LAMB1 (Laminin subunit beta 1), Sus scrofa

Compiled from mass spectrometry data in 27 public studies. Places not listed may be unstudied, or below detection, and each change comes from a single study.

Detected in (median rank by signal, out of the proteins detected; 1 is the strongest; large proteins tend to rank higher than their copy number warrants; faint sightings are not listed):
• anterior pituitary cells — no. 110 of 6400 (1 study)
• endometrium — no. 100 of 5100 (1 study)
• breast — no. 170 of 2200 (1 study)
• longissimus dorsi muscle — no. 300 of 5100 (1 study)
• right ventricle — no. 310 of 5000 (1 study)
• left atrium — no. 320 of 5200 (1 study)
• left ventricle — no. 340 of 5000 (1 study)
• kidney — no. 320 of 3300 (1 study)
• fermented sausage (Sus scrofa with Lactococcus lactis) — no. 260 of 1900 (1 study)
• right atrium — no. 530 of 5200 (1 study)
• lung lower lobe — no. 440 of 3200 (1 study)
• lung upper lobe — no. 480 of 2900 (1 study)
• granulosa cells — no. 550 of 3100 (1 study)
• glomerulus — no. 370 of 1400 (1 study)
• lung — no. 660 of 4200 (2 studies, 200 to 1100)
• lung — no. 710 of 4600 (1 study)
• heart left ventricle — no. 530 of 2400 (2 studies, 340 to 720)
• skeletal muscle — no. 330 of 780 (1 study)
• heart — no. 580 of 2400 (1 study)
• pancreas — no. 990 of 6500 (2 studies, 710 to 1300)
• blood plasma — no. 430 of 1000 (1 study)
• cerebrospinal fluid — no. 370 of 740 (1 study)
• skeletal muscle — no. 600 of 1900 (2 studies, 390 to 810)
• IPEC-J2 cells — no. 700 of 2000 (1 study)
• IPEC-J2 cells (Sus scrofa with Salmonella enterica) — no. 1000 of 2100 (1 study)
• stomach pylorus — no. 1500 of 3000 (1 study)
• liver — no. 2400 of 5600 (1 study)
• pancreatic ductal organoids — no. 3100 of 8300 (1 study)
• duodenum — no. 2200 of 3500 (1 study)

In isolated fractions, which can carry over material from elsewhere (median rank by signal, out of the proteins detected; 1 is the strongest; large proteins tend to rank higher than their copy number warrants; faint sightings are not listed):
• breast, decellularized extracellular matrix — no. 180 of 1300 (1 study)
• heart, extracellular matrix — no. 130 of 530 (1 study)

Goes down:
• longissimus dorsi muscle of large-body Lijiang pigs | 6 months vs 0 months old, large-body Lijiang pigs | 3.2-fold (n=3)
• longissimus dorsi muscle of small-body Lijiang pigs | 6 months vs 0 months old, small-body Lijiang pigs | 1.8-fold (n=3)
• skeletal muscle (tibialis cranialis) of 3.5-month-old pigs | Duchenne muscular dystrophy model (DMD exon 52 deletion) vs wild type | 1.7-fold (n=3)